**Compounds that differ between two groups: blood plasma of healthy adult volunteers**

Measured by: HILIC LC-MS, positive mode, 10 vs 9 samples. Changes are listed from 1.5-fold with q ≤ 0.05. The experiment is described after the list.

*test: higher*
LPC 14:0 | 2.2x, 10/10 agree, q=6e-05
LPE 20:1 | 2.2x, 10/10 agree, q=0.002
LPC 16:1 | 1.7x, 10/10 agree, q=0.002
LPE 18:0 | 1.6x, 10/10 agree, q=0.002
LPC 20:3 | 1.6x, 10/10 agree, q=0.03

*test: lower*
Piperine | 55x, 10/10 agree, q=6e-05
3-Methylhistidine | 11x, 10/10 agree, q=8e-12
N-Methylproline | 2.6x, 10/10 agree, q=0.009
Hypotaurine | 1.8x, 10/10 agree, q=0.01
Hydroxyproline | 1.7x, 10/10 agree, q=0.003
Dimethylglycine | 1.6x, 10/10 agree, q=0.003

The two groups: enteral nutrition diet vs omnivore diet, day 5. Healthy omnivorous adults were randomized to eat either a controlled omnivore diet or exclusive enteral nutrition with Modulen, a fiber-free liquid formula, while living in an inpatient research unit. The two diets were designed to match in macronutrient composition. Plasma collected on day 5, before any antibiotics, was compared between the arms by hydrophilic-interaction LC-MS in positive mode.

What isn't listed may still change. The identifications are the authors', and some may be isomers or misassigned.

The largest drops are for piperine, a black-pepper alkaloid, and 3-methylhistidine, a marker of meat intake, consistent with a liquid formula that contains neither. Several lysophospholipids are higher on the formula.